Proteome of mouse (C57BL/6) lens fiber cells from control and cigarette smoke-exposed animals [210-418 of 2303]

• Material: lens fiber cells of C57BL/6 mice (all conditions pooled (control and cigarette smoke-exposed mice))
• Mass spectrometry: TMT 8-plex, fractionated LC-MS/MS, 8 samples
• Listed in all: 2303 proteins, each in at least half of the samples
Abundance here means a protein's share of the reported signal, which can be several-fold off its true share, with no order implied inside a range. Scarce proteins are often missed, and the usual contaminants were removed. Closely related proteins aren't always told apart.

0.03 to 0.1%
110; ATP-binding cassette sub-family E member 1 (Abce1); Actin-binding LIM protein 1 (Ablim1); Actin, alpha cardiac muscle 1 (Actc1); Alpha-actinin-1 (Actn1); Alpha-centractin (Actr1a); Actin-related protein 2 (Actr2); Alpha-adducin (Add1); Beta-adducin (Add2); Adenylosuccinate lyase (Adsl); Adenosylhomocysteinase (Ahcy); Activator of 90 kDa heat shock protein ATPase homolog 1 (Ahsa1); Delta-aminolevulinic acid dehydratase (Alad); Aldehyde dehydrogenase, dimeric NADP-preferring (Aldh3a1); Annexin A5 (Anxa5).
AP-2 complex subunit mu (Ap2m1); Rho GDP-dissociation inhibitor 1 (Arhgdia); ADP-ribosylation factor-like protein 3 (Arl3); Actin-related protein 2/3 complex subunit 1A (Arpc1a); Isoaspartyl peptidase/L-asparaginase (Asrgl1); Bifunctional purine biosynthesis protein ATIC (Atic); ATP synthase peripheral stalk subunit b, mitochondrial (Atp5pb); V-type proton ATPase subunit B, brain isoform (Atp6v1b2); Bleomycin hydrolase (Blmh); Biliverdin reductase A (Blvra); 3'(2'),5'-bisphosphate nucleotidase 1 (Bpnt1); Basic leucine zipper and W2 domain-containing protein 1 (Bzw1); Calmodulin-1 (Calm1); Calcium/calmodulin-dependent protein kinase type II subunit delta (Camk2d); Cullin-associated NEDD8-dissociated protein 2 (Cand2).
Adenylyl cyclase-associated protein 1 (Cap1); F-actin-capping protein subunit beta (Capzb); Carbonyl reductase [NADPH] 1 (Cbr1); Cell division control protein 42 homolog (Cdc42); Cadherin-2 (Cdh2); Cofilin-1 (Cfl1); Creatine kinase B-type (Ckb); Chloride intracellular channel protein 1 (Clic1); Clathrin light chain B (Cltb); Calponin-3 (Cnn3); Coatomer subunit alpha (Copa); Coatomer subunit beta (Copb1); COP9 signalosome complex subunit 2 (Cops2); COP9 signalosome complex subunit 4 (Cops4); Coronin-2B (Coro2b).
Exportin-2 (Cse1l); Cullin-5 (Cul5); Acyl-CoA-binding protein (Dbi); Dynactin subunit 2 (Dctn2); Dynamin-1-like protein (Dnm1l); Dipeptidyl peptidase 3 (Dpp3); Dynein light chain 2, cytoplasmic (Dynll2); Elongation factor 1-delta (Eef1d); EF-hand domain-containing protein D2 (Efhd2); Eukaryotic translation initiation factor 2 subunit 2 (Eif2s2); Eukaryotic translation initiation factor 3 subunit C (Eif3c); Eukaryotic translation initiation factor 3 subunit D (Eif3d); Eukaryotic translation initiation factor 3 subunit E (Eif3e); Eukaryotic translation initiation factor 3 subunit H (Eif3h); Eukaryotic translation initiation factor 3 subunit I (Eif3i).
Eukaryotic translation initiation factor 3 subunit J-B (Eif3j2); Eukaryotic translation initiation factor 5 (Eif5); Eukaryotic translation initiation factor 5A-1 (Eif5a); Echinoderm microtubule-associated protein-like 2 (Eml2); Protein 4.1 (Epb41); Endoplasmic reticulum resident protein 29 (Erp29); Eukaryotic peptide chain release factor subunit 1 (Etf1); Fumarylacetoacetase (Fah); Phenylalanine--tRNA ligase beta subunit (Farsb); Flotillin-1 (Flot1); Flotillin-2 (Flot2); Ketosamine-3-kinase (Fn3krp); Glucose-6-phosphate 1-dehydrogenase X (G6pdx); Trifunctional purine biosynthetic protein adenosine-3 (Gart); Glutamate--cysteine ligase catalytic subunit (Gclc).
Rab GDP dissociation inhibitor alpha (Gdi1); Glutamine--fructose-6-phosphate aminotransferase [isomerizing] 1 (Gfpt1); Glutaredoxin-3 (Glrx3); Gm11361; Guanine nucleotide-binding protein G(I)/G(S)/G(T) subunit beta-1 (Gnb1); Eukaryotic peptide chain release factor GTP-binding subunit ERF3A (Gspt1); Histidine--tRNA ligase, cytoplasmic (Hars1); Heterogeneous nuclear ribonucleoproteins A2/B1 (Hnrnpa2b1); Endoplasmin (Hsp90b1); Heat shock 70 kDa protein 4L (Hspa4l); Endoplasmic reticulum chaperone BiP (Hspa5); Isoleucine--tRNA ligase, cytoplasmic (Iars1); Isocitrate dehydrogenase [NADP], mitochondrial (Idh2); Importin-7 (Ipo7); BTB/POZ domain-containing protein KCTD12 (Kctd12).
Kinesin light chain 1 (Klc1); Cytosol aminopeptidase (Lap3); Leukotriene A-4 hydrolase (Lta4h); Microtubule-associated protein 4 (Map4); Mitogen-activated protein kinase 1 (Mapk1); Mitogen-activated protein kinase 3 (Mapk3); Methionine--tRNA ligase, cytoplasmic (Mars); Malate dehydrogenase, cytoplasmic (Mdh1); Moesin (Msn); S-methyl-5'-thioadenosine phosphorylase (Mtap); Myosin-14 (Myh14); Myosin light polypeptide 6 (Myl6); Unconventional myosin-VI (Myo6); N-alpha-acetyltransferase 15, NatA auxiliary subunit (Naa15); Nascent polypeptide-associated complex subunit alpha, muscle-specific form (Naca).
Asparagine--tRNA ligase, cytoplasmic (Nars1); Nck-associated protein 1 (Nckap1); Nuclear migration protein nudC (Nudc); Protein O-GlcNAcase (Oga); Ubiquitin thioesterase OTUB1 (Otub1); Polyadenylate-binding protein 1 (Pabpc1); Protein kinase C and casein kinase II substrate protein 3 (Pacsin3); Platelet-activating factor acetylhydrolase IB subunit beta (Pafah1b1); Poly(rC)-binding protein 1 (Pcbp1); Protein disulfide-isomerase A4 (Pdia4); Protein disulfide-isomerase A6 (Pdia6); PDZ and LIM domain protein 1 (Pdlim1); Astrocytic phosphoprotein PEA-15 (Pea15); Phosphoglycerate mutase 1 (Pgam1); 6-phosphogluconate dehydrogenase, decarboxylating (Pgd).
Phosphoacetylglucosamine mutase (Pgm3); Phosphatidylinositol transfer protein alpha isoform (Pitpna); Inorganic pyrophosphatase (Ppa1); Periplakin (Ppl); Protein phosphatase 1F (Ppm1f); Serine/threonine-protein phosphatase PP1-beta catalytic subunit (Ppp1cb); Prolyl endopeptidase (Prep); cAMP-dependent protein kinase catalytic subunit alpha (Prkaca); Proteasome subunit alpha type-1 (Psma1); Proteasome subunit alpha type-3 (Psma3); Proteasome subunit alpha type-4 (Psma4); Proteasome subunit alpha type-5 (Psma5); Proteasome subunit alpha type-7 (Psma7); Proteasome subunit beta type-4 (Psmb4); Proteasome subunit beta type-5 (Psmb5).
Proteasome subunit beta type-7 (Psmb7); 26S proteasome regulatory subunit 4 (Psmc1); 26S proteasome regulatory subunit 8 (Psmc5); 26S proteasome regulatory subunit 10B (Psmc6); 26S proteasome non-ATPase regulatory subunit 1 (Psmd1); 26S proteasome non-ATPase regulatory subunit 13 (Psmd13); 26S proteasome non-ATPase regulatory subunit 6 (Psmd6); Proteasome activator complex subunit 1 (Psme1); Tyrosine-protein phosphatase non-receptor type 11 (Ptpn11); Receptor-type tyrosine-protein phosphatase (Ptpra); Transcriptional activator protein Pur-alpha (Pura); Glutamine--tRNA ligase (Qars1); Ras-related protein Rab-11B (Rab11b); RAB1A, member RAS oncogene family (Rab1a); Ras-related protein Rab-2A (Rab2a).
Ras-related protein Rab-5A (Rab5a); Ras-related C3 botulinum toxin substrate 1 (Rac1); UV excision repair protein RAD23 homolog B (Rad23b); GTP-binding nuclear protein Ran (Ran); Ras-related protein Rap-1A (Rap1a); Radixin (Rdx); Transforming protein RhoA (Rhoa); 2-iminobutanoate/2-iminopropanoate deaminase (Rida); RILP-like protein 1 (Rilpl1); Large ribosomal subunit protein uL16 (Rpl10); Ribosomal protein (Rpl10a); 60S ribosomal protein L18a (Rpl18a); Large ribosomal subunit protein eL6 (Rpl6); Large ribosomal subunit protein uL30 (Rpl7); Large ribosomal subunit protein eL8 (Rpl7a).
Small ribosomal subunit protein uS17 (Rps11); 40S ribosomal protein S12 (Rps12); Small ribosomal subunit protein eS19 (Rps19); Small ribosomal subunit protein eS1 (Rps3a); Small ribosomal subunit protein eS6 (Rps6); Small ribosomal subunit protein eS7 (Rps7); Small ribosomal subunit protein eS8 (Rps8); Small ribosomal subunit protein uS4 (Rps9); Small ribosomal subunit protein uS2 (Rpsa); Protein S100-A4 (S100a4); Protein S100-A6 (S100a6); Serine--tRNA ligase, cytoplasmic (Sars); Secernin-1 (Scrn1); SERPINE1 mRNA-binding protein 1 (Serbp1); Serine (or cysteine) peptidase inhibitor, clade B, member 6a (Serpinb6a).
S-phase kinase-associated protein 1 (Skp1); Spermine synthase (Sms); Sorting nexin-1 (Snx1); Sorting nexin-5 (Snx5); Sorbin and SH3 domain-containing protein 1 (Sorbs1); Sepiapterin reductase (Spr); Sorcin (Sri); Transaldolase (Taldo1); Tubulin-specific chaperone A (Tbca); Tubulin-folding cofactor B (Tbcb); Tubulin-specific chaperone D (Tbcd); Thimet oligopeptidase (Thop1); Tight junction protein 1 (Tjp1); Talin-2 (Tln2); Tropomodulin-1 (Tmod1).
Transportin-1 (Tnpo1); Tropomyosin alpha-1 chain (Tpm1); Tripeptidyl-peptidase 2 (Tpp2); Tubulin polymerization-promoting protein family member 3 (Tppp3); Translationally-controlled tumor protein (Tpt1); Tubulin beta-2A chain (Tubb2a); UTP--glucose-1-phosphate uridylyltransferase (Ugp2); General vesicular transport factor p115 (Uso1); Valine--tRNA ligase (Vars1); Vinculin (Vcl); WW domain-binding protein 2 (Wbp2); Exportin-1 (Xpo1); Exportin-7 (Xpo7); 14-3-3 protein gamma (Ywhag).